## Homo sapiens RANBP17 (Ran-binding protein 17)

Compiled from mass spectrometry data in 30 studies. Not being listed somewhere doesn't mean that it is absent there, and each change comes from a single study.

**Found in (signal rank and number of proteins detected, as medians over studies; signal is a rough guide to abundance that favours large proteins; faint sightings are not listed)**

  hCMEC/D3 cells; rank 1200 of 3200 (1 study)
  blastocyst; rank 1800 of 5800 (1 study)
  sperm; rank 2700 of 6800 (2 studies, 2500 to 3000)
  tumor; rank 2900 of 6200 (1 study)
  lymphoma cell lines; rank 3700 of 9100 (1 study)
  iPSC-derived cardiomyocytes; rank 3200 of 6000 (1 study)
  HEK293T cells; rank 4000 of 9000 (2 studies, 2800 to 5200)
  Flp-In 293 cells; rank 4000 of 7700 (1 study)
  HT-29 cells; rank 4900 of 9400 (2 studies, 4600 to 5200)
  A549 cells; rank 4800 of 8900 (2 studies, 4100 to 5600)
  D283 Med cells; rank 5500 of 9600 (1 study)
  SaOS-2 cells; rank 4800 of 7000 (1 study)
  HEK293 cells; rank 5500 of 8900 (5 studies, 4200 to 7500)
  LS180 cells; rank 6800 of 11000 (1 study)

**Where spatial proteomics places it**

  cytosol; iNeurons

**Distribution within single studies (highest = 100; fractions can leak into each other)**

  SK-BR-3 cells 100, LCC2 cells 88, MCF7 cells 86, HCC1569 cells 60, down to HCC1187 cells 44

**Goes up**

  SARS-CoV-2 infection (24 h) vs mock [human Calu-3 cells]: 1.6x (n=3)
  WEHI-092 (10 µM, 6 h) vs DMSO [human DLD-1 colorectal cancer cells]: quantified only in WEHI-092 6 h (n=5)
  WEHI-092 (6 h) vs DMSO [human DLD-1 colorectal adenocarcinoma cells]: quantified only in WEHI-092 6 h (n=5)
  embryoid body differentiation vs undifferentiated stem cells [embryoid bodies differentiated from human H9 embryonic stem cells vs human H9 embryonic stem cells]: 1.3x (n=3)
  Inflachromene (5 days) vs untreated [proliferative early-passage human IMR90 lung fibroblasts]: quantified only in Inflachromene (n=3)
  Ngn2-induced neurons (18 days) vs hiPSCs [human hiPSC-derived Ngn2-induced neurons vs human hiPSCs]: quantified only in iN neurons (n=2)
  day 2 vs day 0 of neuronal differentiation [H9 human embryonic stem cells differentiating into induced neurons by NGN2 induction]: 1.5x (n=2)
  day 4 vs day 0 of neuronal differentiation [H9 human embryonic stem cells differentiating into induced neurons by NGN2 induction]: 2.1x (n=2)
  day 6 vs day 0 of neuronal differentiation [H9 human embryonic stem cells differentiating into induced neurons by NGN2 induction]: 2.5x (n=2)
  day 8 vs day 0 of neuronal differentiation [H9 human embryonic stem cells differentiating into induced neurons by NGN2 induction]: 2.4x (n=2); this study has 2 more such comparisons
  day 17 of differentiation vs day 0 [human induced pluripotent stem cells differentiated into keratinocytes in culture]: 1.6x (n=5)
  LNCaP prostate cancer cells vs benign RWPE-1 cells, both in MEM [human LNCaP prostate cancer cells vs human RWPE-1 benign prostate epithelial cells]: 4.3x (n=3)

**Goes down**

  adrenocortical tumour vs normal adrenal tissue [adrenal gland tissue from children]: 1.5x (n=32)
  day 7 of differentiation vs day 0 iPSCs [human Ff-I01 iPSCs differentiated into hepatocyte-like cells in 2D culture]: 2.4x (n=3)
  day 9 of differentiation vs day 0 iPSCs [human Ff-I01 iPSCs differentiated into hepatocyte-like cells in 2D culture]: 2.1x (n=3)
  PC3 prostate cancer cells vs benign RWPE-1 cells, both in MEM [human PC3 prostate cancer cells vs human RWPE-1 benign prostate epithelial cells]: 2.3x (n=3)